Title: Macaca fascicularis SNAP25 – Multifunctional fusion protein

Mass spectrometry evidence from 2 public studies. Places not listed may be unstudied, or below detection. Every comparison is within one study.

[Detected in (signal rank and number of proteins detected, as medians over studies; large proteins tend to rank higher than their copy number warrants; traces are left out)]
  cerebral cortex | #61 of 5300 (1 study)
  spinal cord | #160 of 5200 (1 study)

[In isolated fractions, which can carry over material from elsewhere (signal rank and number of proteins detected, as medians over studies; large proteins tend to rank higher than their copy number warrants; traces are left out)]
  cerebral cortex, synaptosomes | #41 of 7900 (1 study)